## Os09g0375100 protein (Os09g0375100), Oryza sativa

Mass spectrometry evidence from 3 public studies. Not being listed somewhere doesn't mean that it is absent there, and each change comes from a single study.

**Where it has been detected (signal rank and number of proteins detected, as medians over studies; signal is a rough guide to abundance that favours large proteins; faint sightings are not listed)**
seedling	#2300 of 4200 (1 study)
shoot (Oryza sativa with Rhizoctonia solani)	#2400 of 4300 (1 study)
shoot	#2600 of 4300 (1 study)
leaf	#4300 of 7500 (1 study)